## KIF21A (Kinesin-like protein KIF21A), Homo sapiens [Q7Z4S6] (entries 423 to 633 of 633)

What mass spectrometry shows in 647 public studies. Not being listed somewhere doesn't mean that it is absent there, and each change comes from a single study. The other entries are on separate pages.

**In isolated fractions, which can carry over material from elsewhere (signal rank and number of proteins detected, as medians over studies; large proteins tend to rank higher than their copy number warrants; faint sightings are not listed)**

HBEC34-KT cells, culture medium: #1200 of 5000 (1 study)
neuroblastoma xenograft, plasma membrane: #1100 of 4300 (1 study)
SK-N-BE(2)-C cells, plasma membrane: #1300 of 4900 (1 study)
Huh7 cells, nucleus: #1200 of 4200 (1 study)
NGP cells, plasma membrane: #1400 of 5500 (1 study)
LS1034 cells, culture medium: #1500 of 5700 (1 study)

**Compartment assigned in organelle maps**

cytosol: SGBS adipocytes, SGBS preadipocytes, iNeurons, iPSC-CMs, A549 cells

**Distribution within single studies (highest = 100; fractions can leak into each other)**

autonomic ganglia cancer cell lines 100, kidney cancer cell lines 86, prostate cancer cell lines 68, stomach cancer cell lines 66, down to soft tissue cancer cell lines 23
MCF7 cells 100, SK-BR-3 cells 99, LCC2 cells 89, HCC1569 cells 84, down to BT-549 cells 44
HCC1419 cells 100, T47D cells 94, MCF7 cells 81, SUM149PT cells 71, down to MDA-MB-157 cells 41
SUM185PE cells 100, MDA-MB-453 cells 84, HCC1599 cells 79, HCC1937 cells 53, down to HCC2157 cells 40
cortical neurons 100, neural progenitor cells 36, induced pluripotent stem cells 23
embryoid bodies 100, induced pluripotent stem cells 87, foreskin fibroblasts 26
HT-29 cells 100, RKO cells 81, induced pluripotent stem cells 56
embryonic stem cells 100, embryoid bodies 90, foreskin fibroblasts 55
embryonic stem cells 100, embryoid bodies 82, foreskin fibroblasts 43
SD-1 cells 100, KG-1a cells 88, Kasumi-1 cells 21, OCI-AML5 cells 20, down to MM6 cells 5
CCRF-SB cells 100, MHH-CALL-3 cells 67, COG-LL-356h cells 65, HAL-01 cells 62, down to COG-LL-394h cells 5
COR-L24 cells 100, TT cells 41, SU.86.86 cells 33, KYSE-270 cells 15
SK-N-AS cells 100, HEK293T cells 50, CAL-33 cells 46, Jurkat cells 42
HCT116 cells 100, U2OS cells 71, HEK293T cells 69, RPE1 cells 37
Huh7 cells 100, Hep3B cells 70, HuH-1 cells 59, PLC/PRF/5 cells 56, down to SNU-387 cells 9
NCI-H2030 cells 100, K562 cells 76, A431 cells 64, MCF7 cells 59, down to Jurkat cells 22
AsPC-1 cells 100, HPAC cells 86, Panc 10.05 cells 85, PANC-1 cells 54, down to MIA PaCa-2 cells 17
Huh7 cells 100, Hep3B cells 70, HuH-1 cells 59, PLC/PRF/5 cells 56, down to PH5CH-LTm cells 6
A2780 cells 100, JHOC-5 cells 93, NIH:OVCAR-3 cells 81, SK-OV-3 cells 73, down to IGROV1 cells 24
fractions of neural stem cells: cytosol 100, whole 78, nucleus 35
fractions of HEK293T cells: whole 100, microsomes 60, REEP5-positive ER membrane vesicles 33
fractions of HEK293T cells: SEC61b-positive ER membrane vesicles 100, whole 58, microsomes 45

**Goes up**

22Rv1 prostate cancer cells vs benign RWPE-1 cells, both in MEM — human 22Rv1 prostate cancer cells vs human RWPE-1 benign prostate epithelial cells — 2.3x (n=3)
dBET6-resistant vs parental — human A1847 ovarian cancer cells — 3.1x (n=4)
thalidomide-degrader-resistant vs parental — human A1847 ovarian cancer cells — 3.2x (n=4)
TGS1 knockdown vs control shRNA — human acute myeloid leukaemia cells — quantified only in TGS1 knockdown (n=3)
term vs second trimester gestation — extracellular vesicles isolated from human amniotic fluid — 2.7x (n=6)
EBV infection (2 days) vs uninfected — primary B cells isolated from human peripheral blood and cultured — 2x (n=3)
EBV infection (4 days) vs uninfected — primary B cells isolated from human peripheral blood and cultured — 1.8x (n=3)
EBV infection (7 days) vs uninfected — primary B cells isolated from human peripheral blood and cultured — 1.6x (n=3)
EBV infection (14 days) vs uninfected — primary B cells isolated from human peripheral blood and cultured — 1.6x (n=3)
EBV infection (28 days) vs uninfected — primary B cells isolated from human peripheral blood and cultured — 3.1x (n=3)
day 70 vs day 0 of differentiation — human cerebral organoids derived from stem cells — 1.3x (n=4)
neurons vs neural progenitor cells — cortical neurons differentiated from human induced pluripotent stem cells vs neural progenitor cells differentiated from human induced pluripotent stem cells — 2.6x (n=6)
cortical organoids (IDMA medium) vs undifferentiated iPSCs — 10-week cortical organoids differentiated from human induced pluripotent stem cells vs human induced pluripotent stem cells (UCLiOO017-A-1 line) — 4.9x (n=3)
cortical organoids (BrainPhys medium) vs undifferentiated iPSCs — 10-week cortical organoids differentiated from human induced pluripotent stem cells vs human induced pluripotent stem cells (UCLiOO017-A-1 line) — 4x (n=3)
14 days of differentiation (PBS) vs undifferentiated — human neural stem cells differentiated in culture for 14 days vs human neural stem cells in culture — 2.1x (n=3)
orthochromatic stage vs polychromatophilic stage — FACS-sorted erythroid cells from in vitro differentiation of human CD34+ hematopoietic stem and progenitor cells — 9.7x (n=4)
gefitinib-resistant HCC827/GR vs parental HCC827 — human HCC827 lung adenocarcinoma cells — 1.8x (n=3)
HNF4A DNA-binding domain deletion vs wild type, at day 16 — immature hepatocytes (day 16 of differentiation) derived from human embryonic stem cells — 1.7x (n=4)
Ngn2-induced neurons (18 days) vs hiPSCs — human hiPSC-derived Ngn2-induced neurons vs human hiPSCs — 8.2x (n=2)
9 days of differentiation vs undifferentiated iPSCs — human iPSC-derived NGN2-induced glial-free excitatory neurons (igNeurons) differentiated from iPSCs — 5.1x (n=3)
day 40 neurons vs undifferentiated iPSCs — human iPSC-derived NGN2-induced glial-free excitatory neurons (igNeurons) differentiated from iPSCs — 8.2x (n=3)
day 7 of neuronal induction vs undifferentiated iPSCs — human iPSC-derived cells carrying doxycycline-inducible NGN2, cultured feeder-free — 3.9x (n=3)
day 14 of neuronal induction vs undifferentiated iPSCs — human iPSC-derived cells carrying doxycycline-inducible NGN2, cultured feeder-free — 6.1x (n=3)
iPSC 201B7 vs parental dermal fibroblasts — human induced pluripotent stem cells 201B7 vs human dermal fibroblasts HDF1388 in culture — quantified only in iPSC (n=3)
day 60 vs day 5 of maturation, wild type — human iPSC-derived cardiomyocytes — 2.6x (n=3)
day 7 of neuronal differentiation vs undifferentiated iPSCs — human KOLF2.1J iPSCs differentiated into neurons in culture — 1.9x (n=5)
day 10 of neuronal differentiation vs undifferentiated iPSCs — human KOLF2.1J iPSCs differentiated into neurons in culture — 3.6x (n=5)
day 14 of neuronal differentiation vs undifferentiated iPSCs — human KOLF2.1J iPSCs differentiated into neurons in culture — 5.2x (n=5)
day 21 of neuronal differentiation vs undifferentiated iPSCs — human KOLF2.1J iPSCs differentiated into neurons in culture — 5.9x (n=5)
day 28 of neuronal differentiation vs undifferentiated iPSCs — human KOLF2.1J iPSCs differentiated into neurons in culture — 6.5x (n=5)
day 5 vs day 3 of doxycycline-induced NGN3 differentiation — human NGN3-inducible iPSC-derived neurons (NGN3m line) differentiated in culture — 1.9x (n=3)
chromophobe renal cell carcinoma tumour vs adjacent healthy kidney tissue — adjacent non-tumour kidney tissue from patients with chromophobe renal cell carcinoma — quantified only in chRCC tumour (n=10)
hepatocellular carcinoma tumor vs adjacent non-tumor tissue — liver tissue from patients with hepatocellular carcinoma — 3.4x (n=124)
LNCaP prostate cancer cells vs benign RWPE-1 cells, both in MEM — human LNCaP prostate cancer cells vs human RWPE-1 benign prostate epithelial cells — 1.8x (n=3)
day 15 of differentiation vs day 0, wild type — human LUHMES cells differentiated towards neurons in culture — 4.8x (n=3)
lung tumor vs normal tumor-adjacent tissue — lung tissue of non-small cell lung cancer patients — 1.7x (n=25)
tamoxifen-resistant (TAMR) vs parental, both serum-starved and unstimulated — human MCF7 breast cancer cells — 1.5x (n=3)
radioresistant vs parental (radiosensitive) — human MDA-MB-231 triple-negative breast cancer cells — 2.2x (n=3)
differentiation time point 10 vs time point 1 — human iPSC-derived patterned motor neurons — 5.5x (n=2)
3 nM carfilzomib (16 h) vs DMSO — human OPM2 multiple myeloma cells — 1.4x (n=3)
day 3 vs day 0 of neuronal induction, 2D culture — human ReNcell neural stem cells differentiated into neurons — 1.6x (n=2)
day 8 vs day 0 of neuronal induction, 2D culture — human ReNcell neural stem cells differentiated into neurons — 2.2x (n=2)
day 18 vs day 0 of neuronal induction, 2D culture — human ReNcell neural stem cells differentiated into neurons — 1.7x (n=2)
day 8 vs day 0 of neuronal induction, 3D culture — human ReNcell neural stem cells differentiated into neurons — 1.4x (n=2)
day 18 vs day 0 of neuronal induction, 3D culture — human ReNcell neural stem cells differentiated into neurons — 1.5x (n=2)
MZ1-resistant vs parental — human SUM159 breast cancer cells — 1.5x (n=4)
CPSF6 knockdown vs non-silencing control, both at 37 °C — human U-2 OS osteosarcoma cells — 2.6x (n=4)
CPSF6 knockdown vs non-silencing control, both at 32 °C — human U-2 OS osteosarcoma cells — 2.5x (n=4)
CPSF6 knockdown vs non-silencing control, both at 39 °C — human U-2 OS osteosarcoma cells — 2.8x (n=4)

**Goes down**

PeS-9 (4 µM, 4 h) vs DMSO vehicle — human 22Rv1 prostate cancer cells — 1.9x (n=3)
PeS-9 (4 µM, 48 h) vs DMSO vehicle — human 22Rv1 prostate cancer cells — 1.6x (n=3)
BRAF-inhibitor-resistant A375R vs parental A375, both DMSO-treated — BRAF-inhibitor-resistant human A375R melanoma cells selected with PLX4032 vs human A375 melanoma cells — 1.7x (n=4)
miR-497-5p mimic vs negative control mimic — human DLD-1 colorectal cancer cells — 1.6x (n=3)
DAP5 shRNA knockdown vs non-targeting shRNA — human H9 embryonic stem cells grown on Matrigel after passage on mouse feeder fibroblasts — 2x (n=4)
STIL vs FOXJ1-negative epithelium — laser-microdissected epithelial cells from human fallopian tube lesions and high-grade serous carcinoma — 2x (n=8)
invasive carcinoma vs FOXJ1-negative epithelium — laser-microdissected epithelial cells from human fallopian tube lesions and high-grade serous carcinoma — 2.6x (n=6)
miR-497-5p mimic vs negative control mimic — human HCT116 colorectal cancer cells — 1.9x (n=3)
replicative senescence vs proliferative — human IMR90 lung fibroblasts — quantified only in Proliferative (n=4)
replicative senescence vs proliferative, both treated with 8 uM Bortezomib for 4 h — human IMR90 lung fibroblasts — quantified only in Prolif. + Bortezomib (n=4)
day 2 vs day 0 of neuronal differentiation — H9 human embryonic stem cells differentiating into induced neurons by NGN2 induction — 1.4x (n=2)
day 4 vs day 0 of neuronal differentiation — H9 human embryonic stem cells differentiating into induced neurons by NGN2 induction — 1.9x (n=2)
day 6 vs day 0 of neuronal differentiation — H9 human embryonic stem cells differentiating into induced neurons by NGN2 induction — 1.8x (n=2)
day 8 vs day 0 of neuronal differentiation — H9 human embryonic stem cells differentiating into induced neurons by NGN2 induction — 1.8x (n=2); this study has 2 more such comparisons
day 3 of neuronal differentiation vs undifferentiated iPSCs — human KOLF2.1J iPSCs differentiated into neurons in culture — 1.8x (n=5)
day 3 vs day 0 of doxycycline-induced NGN3 differentiation — human NGN3-inducible iPSC-derived neurons (NGN3m line) differentiated in culture — 1.8x (n=3)
day 4 of differentiation vs day 0 iPSCs — human Ff-I01 iPSCs differentiated into hepatocyte-like cells in 2D culture — 1.7x (n=2)
day 7 of differentiation vs day 0 iPSCs — human Ff-I01 iPSCs differentiated into hepatocyte-like cells in 2D culture — 1.8x (n=3)
day 17 of differentiation vs day 0 iPSCs — human Ff-I01 iPSCs differentiated into hepatocyte-like cells in 2D culture — 2.1x (n=2)
chronic BRAF-inhibitor resistant vs parental, both DMSO-treated — human K029A melanoma cells — 1.9x (n=3)
PMA vs untreated, in SNORD127-inactivated cells — human K562 cells with SNORD127 gene inactivated — 2.5x (n=3)
PMA vs untreated, in SNORD98-inactivated cells — human K562 cells with SNORD98 gene inactivated — 2.6x (n=4)
fibrotic uninvolved airways vs non-fibrotic control airways — airway cells laser-microdissected from human lung tissue sections — 1.9x (n=6)
fibrotic honeycomb airways vs non-fibrotic control airways — airway cells laser-microdissected from human lung tissue sections — 2x (n=6)
co-culture with neural progenitor cells vs spheroids alone — human MCF-7 breast cancer cells FACS-sorted from 3D spheroids — 1.4x (n=4)
palbociclib (7 days) vs DMSO, in serum-containing medium — human MDA-MB-231 breast cancer cells — 1.4x (n=2)
LPS (100 ng/ml, 4 h) vs unstimulated — CD14+ monocytes purified from human peripheral blood and cultured 4 h in RPMI with 5% FCS — quantified only in TRAPS unstimulated (n=5)
day 59 duct-like organoids vs day 13 pancreatic progenitors — pancreatic cells differentiated in vitro from human embryonic stem cell line HUES8 — 1.4x (n=3)
500 nM brequinar (7 days) vs DMSO — human PaTu-8902 pancreatic cancer cells — 1.7x (n=3)
5 uM brequinar (7 days) vs DMSO — human PaTu-8902 pancreatic cancer cells — 1.8x (n=3)
CTCF degradation by IAA (48 h) vs untreated — human SEM B-cell acute lymphoblastic leukemia cells carrying an auxin-inducible degron on CTCF — 1.4x (n=3)
10 µM TBBPA vs DMSO (8 days) — in vitro differentiated human SGBS adipocytes — 3.2x (n=4)
10 µM TCBPA vs DMSO (8 days) — in vitro differentiated human SGBS adipocytes — 2.2x (n=4)
heterozygous USP7 knockout vs wild type, differentiated — human SH-SY5Y neuroblastoma cells — 1.6x (n=3)
differentiated vs undifferentiated, wild type — human SH-SY5Y neuroblastoma cells — 1.5x (n=3)
differentiation for 10 days vs undifferentiated, wild type — human SH-SY5Y neuroblastoma cells — 1.8x (n=3)
FB23-2 (8 µM, 24 h) vs DMSO — patient-derived SU-DIPGXIII diffuse midline glioma cells — 2.1x (n=3)
hypoxia vs normoxia, both at pH 6.4 — human SW1222 colorectal cancer cells — 1.5x (n=3)
oxaliplatin vs untreated, both with OGT knockdown — human SW620 colorectal cancer cells — 3.7x (n=3)
chronic vs acute stimulation at day 6 — in vitro stimulated primary human T cells — 3.3x (n=3)
chronic vs acute stimulation at day 8 — in vitro stimulated primary human T cells — 3.3x (n=3)
H2O2 (60 min) vs untreated — chromatin fraction of human U2OS cells — 2.8x (n=4)
TA shRNA knockdown vs no knockdown, both with doxycycline for 9 days — human WaGa Merkel cell carcinoma cells — 1.6x (n=3)

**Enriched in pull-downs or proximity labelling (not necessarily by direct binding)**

anti-Protrudin immunoprecipitation vs no-antibody control — immunoprecipitates from DSP-crosslinked human HCT116 cells — quantified only in Protrudin IP (n=3)
organic solvent extraction followed by Ti4+-IMAC capture vs total cell lysate — human 293T cells — quantified only in Ti4+-IMAC capture (n=3)
NUDT5 Y74F-3xFlag pull-down vs untagged control pull-down — anti-FLAG pull-downs from human HEK293T cells — 3.2x (n=3, technical repeats)
p53 pull-down vs IgG control, in starvation medium — anti-p53 (DO1) RIME pull-downs from nuclei of human HepG2 cells — 42x (n=3)
BirA-0N4R-Tau vs BirA alone — streptavidin pull-downs of biotinylated proteins from human MAPT-knockout iPSC-derived glutamatergic neurons — quantified only in BirA-0N4R (n=3)
anti-DCAF1 pull-down vs IgG pull-down, VPR08 (300)-treated cells — immunoprecipitates from human JJN3 myeloma cells — 3.1x (n=3)
HA-Ub-PA probe pull-down vs no-probe control — anti-HA pull-downs from human SH-SY5Y neuroblastoma cell lysates — 2.6x (n=2)

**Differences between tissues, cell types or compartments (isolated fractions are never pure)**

density fraction 4 (endo-lysosomal-enriched EVs) vs fraction 1 (plasma membrane-enriched EVs) — extracellular vesicles isolated by density gradient from postmortem brain tissue of individuals with Alzheimer's disease — 1.9x higher (n=8)
density fraction 8 vs fraction 1 — extracellular vesicles isolated by density gradient from postmortem brain tissue of individuals with Alzheimer's disease — 2x higher (n=5)
cancer-associated fibroblasts vs cancer cell lines — Homo sapiens — 1.9x lower (n=3)
nucleus vs cytosol, resting cells — Homo sapiens CD4+ T cells — 2.7x lower (n=3)
membrane/organelle fraction vs cytosol, resting cells — Homo sapiens CD4+ T cells — 2.7x lower (n=3)
FOXJ1-positive vs FOXJ1-negative epithelium — laser-microdissected epithelial cells from human fallopian tube lesions and high-grade serous carcinoma — 3x higher (n=25)
fibroblasts vs iPSCs — Homo sapiens — 3.4x lower (n=3)
foreskin fibroblasts vs H9 embryonic stem cells — Homo sapiens — 1.8x lower (n=3)
foreskin fibroblasts vs HS980 embryonic stem cells — Homo sapiens — 2.3x lower (n=3)
microsomes vs cell lysate — human HEK293T cells expressing cleavable epitope-tagged REEP5 — 1.7x lower (n=3)
HepG2 cells vs PH5CH hepatocytes — Homo sapiens — 2.5x higher (n=3)
HLE cells vs PH5CH hepatocytes — Homo sapiens — 3.2x higher (n=3)
HT-29 cells vs iPSCs — Homo sapiens — 1.8x higher (n=3)
Huh-7 Lunet hepatoma cells vs HEK293 cells — Homo sapiens — 20x higher (n=4)
neurites vs somata, wild-type ZNF804A — Homo sapiens iPSC-derived cortical neurons — 2.5x higher (n=5)
KURAMOCHI vs NIHOVCAR3 cells — Homo sapiens — 2x lower (n=6)
CD44-negative GLAST-negative oligodendrocyte-like cells vs CD44-positive GLAST-positive astrocyte-like cells — sorted cells of the IDH1-mutant astrocytoma-derived line LGG275 after growth factor withdrawal — 1.6x lower (n=3)
nucleus vs whole cell input — human neural stem cells — 2.3x lower (n=4)
nucleus vs cytosol — human neural stem cells — 2.9x lower (n=4)
islets vs exocrine tissue, non-pregnant — Homo sapiens — 1.5x higher (n=6)
RKO cells vs iPSCs — Homo sapiens — 1.4x higher (n=3)
skull vs pelvis — Homo sapiens — 2.5x higher (n=15)

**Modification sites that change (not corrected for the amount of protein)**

S1212 phosphorylation (Q7Z4S6): MRTX1257 (24 h) vs DMSO — human NCI-H358 lung cancer cells — 1.4x lower (n=4)
S1212 phosphorylation (Q7Z4S6): 10% serum (10 min) vs untreated — human ML-1 cells — 1.6x lower (n=4)
S1212 phosphorylation (Q7Z4S6): cisplatin for 24 h vs untreated, V5 control cells — human OVCAR5 ovarian cancer cells — quantified only in V5 untreated (n=4)
S1212 phosphorylation (Q7Z4S6): cisplatin for 24 h vs untreated, V5-CT45 cells — human OVCAR5 ovarian cancer cells — 5x lower (n=4)
S1212 phosphorylation (Q7Z4S6): USP7 inhibitor (4 h) vs untreated — human retinal pigment epithelial cells — 1.3x lower (n=2)
S1212 phosphorylation (Q7Z4S6): okadaic acid vs untreated — human retinal pigment epithelial cells — 1.4x lower (n=3)
S1212 phosphorylation (Q7Z4S6): 2 µM rosiglitazone vs solvent control — differentiated human SGBS adipocytes at day 12 — quantified only in rosiglitazone (n=4)
S1212 phosphorylation (Q7Z4S6): 4 days vs 0 min of differentiation — human pluripotent stem cells differentiating into cerebral organoids — 1.3x lower (n=4)
S1212 phosphorylation (Q7Z4S6): MRTX1257 (24 h) vs DMSO — human SW837 colorectal cancer cells — 1.3x lower (n=4)
S1212 phosphorylation (Q7Z4S6): MRTX1257 (72 h) vs DMSO — human SW837 colorectal cancer cells — 1.6x lower (n=4)
S1229 phosphorylation (Q7Z4S6): 8 days vs 0 min of differentiation — human pluripotent stem cells differentiating into cerebral organoids — 1.4x higher (n=4)
S1231 phosphorylation (Q7Z4S6): 8 days vs 0 min of differentiation — human pluripotent stem cells differentiating into cerebral organoids — 1.6x higher (n=4)
S1239 phosphorylation (Q7Z4S6): CT45 siRNA vs control siRNA, untreated — human 59M ovarian cancer cells — 2.2x lower (n=4)
S1239 phosphorylation (Q7Z4S6): CT45 siRNA vs control siRNA, carboplatin — human 59M ovarian cancer cells — 3.2x lower (n=4)
S1239 phosphorylation (Q7Z4S6): 10% serum (10 min) vs untreated — human HaCaT cells — 1.9x lower (n=4)
S1239 phosphorylation (Q7Z4S6): 14H SGK inhibitor vs DMSO, both with IGF1 — human HEK293 cells — 2.1x lower (n=3)
S1239 phosphorylation (Q7Z4S6): 10% serum (10 min) vs untreated — human MIA PaCa-2 cells — 2.1x lower (n=4)
S1239 phosphorylation (Q7Z4S6): USP7 inhibitor (2 h) vs untreated — human retinal pigment epithelial cells — 1.7x lower (n=3)
S1239 phosphorylation (Q7Z4S6): USP7 inhibitor (4 h) vs untreated — human retinal pigment epithelial cells — 1.5x lower (n=2)
S1239 phosphorylation (Q7Z4S6): DYRK1A(WT)-SFB overexpression vs parental — human RPE-1 retinal pigment epithelial cells — 1.5x lower (n=4)
S1239 phosphorylation (Q7Z4S6): kinase-dead DYRK1A(K188R)-SFB vs wild-type DYRK1A-SFB overexpression — human RPE-1 retinal pigment epithelial cells — 1.5x higher (n=4)
S1239 phosphorylation (Q7Z4S6): 2 µM rosiglitazone vs solvent control — differentiated human SGBS adipocytes at day 12 — quantified only in rosiglitazone (n=4)
S1271 phosphorylation (Q7Z4S6): hypoxia and glucose deprivation vs normoxia and glucose-replete — human 5637 bladder cancer cells — quantified only in 5637 normoxia (n=3)
S1271 phosphorylation (Q7Z4S6): CT45 siRNA vs control siRNA, untreated — human 59M ovarian cancer cells — 1.7x lower (n=4)
S1275 phosphorylation (Q7Z4S6): 10% serum (10 min) vs untreated — human HaCaT cells — 120x lower (n=4)
S1304 phosphorylation (Q7Z4S6): CT45 siRNA vs control siRNA, carboplatin — human 59M ovarian cancer cells — quantified only in siCtrl carboplatin (n=4)
S1307 phosphorylation (Q7Z4S6): CT45 siRNA vs control siRNA, carboplatin — human 59M ovarian cancer cells — quantified only in siCtrl carboplatin (n=4)
S1662 phosphorylation (Q7Z4S6): cisplatin for 24 h vs untreated, V5 control cells — human OVCAR5 ovarian cancer cells — 2.6x lower (n=4)
S524 phosphorylation (Q7Z4S6): vvDD-IL2 vaccinia virus infection vs mock — human PANC-1 pancreatic carcinoma cells — 1.7x lower (n=4)
S524 phosphorylation (Q7Z4S6): MRTX1257 (72 h) vs DMSO — human SW837 colorectal cancer cells — 1.6x lower (n=4)
S530 phosphorylation (Q7Z4S6): 10% serum (10 min) vs untreated — human HepG2 cells — 2.6x lower (n=4)
S841 phosphorylation (Q7Z4S6): 30 min anti-IgM stimulation vs unstimulated, both with DMSO solvent — human BL-2 Burkitt lymphoma cells — 3.2x higher (n=2)
S853 phosphorylation (Q7Z4S6): 30 min anti-IgM stimulation vs unstimulated, both with DMSO solvent — human BL-2 Burkitt lymphoma cells — 2.6x higher (n=2)
S853 phosphorylation (Q7Z4S6): 10% serum (10 min) vs untreated — human BT-474 cells — 2.5x higher (n=4)
S853 phosphorylation (Q7Z4S6): 10% serum (10 min) vs untreated — human cardiac myocytes (HCM) in culture — 1.9x higher (n=4)
S853 phosphorylation (Q7Z4S6): bFGF (50 ng/ml, 5 min) vs PBS, both with Prostetin pretreatment — human D425 medulloblastoma cells — 1.6x higher (n=3)
S853 phosphorylation (Q7Z4S6): Prostetin (250 nM, 1 h) vs DMSO, both stimulated with bFGF — human D425 medulloblastoma cells — 1.4x lower (n=3)
S853 phosphorylation (Q7Z4S6): 10% serum (10 min) vs untreated — human DLD-1 cells — 3.4x higher (n=4)
S853 phosphorylation (Q7Z4S6): 10% serum (10 min) vs untreated — human HaCaT cells — 4.5x higher (n=4)
S853 phosphorylation (Q7Z4S6): 10% serum (10 min) vs untreated — human HepG2 cells — 2.5x higher (n=4)
S853 phosphorylation (Q7Z4S6): 10% serum (10 min) vs untreated — human MIA PaCa-2 cells — 1.9x higher (n=4)
S853 phosphorylation (Q7Z4S6): 10% serum (10 min) vs untreated — human ML-1 cells — 2.5x higher (n=4)
S853 phosphorylation (Q7Z4S6): cisplatin for 24 h vs untreated, V5 control cells — human OVCAR5 ovarian cancer cells — 1.8x higher (n=4)
S853 phosphorylation (Q7Z4S6): vvDD-IL2 vaccinia virus infection vs mock — human PANC-1 pancreatic carcinoma cells — 1.3x higher (n=4)
S853 phosphorylation (Q7Z4S6): 2 µM rosiglitazone vs solvent control — differentiated human SGBS adipocytes at day 12 — 2.6x higher (n=4)
S853 phosphorylation (Q7Z4S6): differentiated adipocytes (solvent) vs preadipocytes — differentiated human SGBS adipocytes at day 12 vs human SGBS preadipocytes — 8.1x higher (n=4)
S853 phosphorylation (Q7Z4S6): insulin (10 nM, 15 min) vs unstimulated — human SH-SY5Y neuroblastoma cells, serum-starved for 4 h — 1.8x higher (n=5)
S853 phosphorylation (Q7Z4S6): IGF-1 (10 nM, 15 min) vs unstimulated — human SH-SY5Y neuroblastoma cells, serum-starved for 4 h — 2x higher (n=6)
S853 phosphorylation (Q7Z4S6): 1Ins analog (10 nM, 15 min) vs unstimulated — human SH-SY5Y neuroblastoma cells, serum-starved for 4 h — 2.4x higher (n=6)
S853 phosphorylation (Q7Z4S6): 4 days vs 0 min of differentiation — human pluripotent stem cells differentiating into cerebral organoids — 1.8x higher (n=4)
S853 phosphorylation (Q7Z4S6): 8 days vs 0 min of differentiation — human pluripotent stem cells differentiating into cerebral organoids — 2.2x higher (n=4)
S853 phosphorylation (Q7Z4S6): LB-100 (4 µM, 12 h) vs untreated — human SW-480 colorectal adenocarcinoma cells — 2.5x higher (n=4)
S854 phosphorylation (Q7Z4S6): 2 µM rosiglitazone vs solvent control — differentiated human SGBS adipocytes at day 12 — 2.2x higher (n=4)
S854 phosphorylation (Q7Z4S6): differentiated adipocytes (solvent) vs preadipocytes — differentiated human SGBS adipocytes at day 12 vs human SGBS preadipocytes — 8x higher (n=4)
S854 phosphorylation (Q7Z4S6): 4 days vs 0 min of differentiation — human pluripotent stem cells differentiating into cerebral organoids — 2.3x higher (n=4)
S854 phosphorylation (Q7Z4S6): 8 days vs 0 min of differentiation — human pluripotent stem cells differentiating into cerebral organoids — 2.8x higher (n=4)
S855 phosphorylation (Q7Z4S6): MRTX1257 (24 h) vs DMSO — human NCI-H358 lung cancer cells — 3.6x lower (n=4)
T579 phosphorylation (Q7Z4S6): 4 days vs 0 min of differentiation — human pluripotent stem cells differentiating into cerebral organoids — 1.5x lower (n=4)
T581 phosphorylation (Q7Z4S6): 10% serum (10 min) vs untreated — human HaCaT cells — 4.9x lower (n=4)
T581 phosphorylation (Q7Z4S6): vvDD-IL2 vaccinia virus infection vs mock — human PANC-1 pancreatic carcinoma cells — 1.8x lower (n=4)
T581 phosphorylation (Q7Z4S6): 4 days vs 0 min of differentiation — human pluripotent stem cells differentiating into cerebral organoids — 1.3x lower (n=4)